PGRMC2 Progesterone receptor membrane component 2, Canis lupus [F1PN69]

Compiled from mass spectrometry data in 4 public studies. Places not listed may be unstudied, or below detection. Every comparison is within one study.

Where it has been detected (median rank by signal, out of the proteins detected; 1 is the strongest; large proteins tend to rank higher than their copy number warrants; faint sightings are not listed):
endothelial colony-forming cells [no. 1100 of 7200 (1 study)]
mammary tumor [no. 880 of 2000 (1 study)]

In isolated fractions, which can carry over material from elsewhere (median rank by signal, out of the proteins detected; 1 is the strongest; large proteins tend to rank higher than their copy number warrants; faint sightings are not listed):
duodenum, mucus [no. 940 of 3300 (1 study)]

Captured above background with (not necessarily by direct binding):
claudin 12 pull-down vs GFP alone, in anti-GFP pull-downs from MDCK-C7 cells expressing tagged human claudins or GFP: 3.2-fold (n=4)
claudin 18.1 pull-down vs GFP alone, in anti-GFP pull-downs from MDCK-C7 cells expressing tagged human claudins or GFP: 3.2-fold (n=4)
claudin 18.2 pull-down vs GFP alone, in anti-GFP pull-downs from MDCK-C7 cells expressing tagged human claudins or GFP: 2-fold (n=4)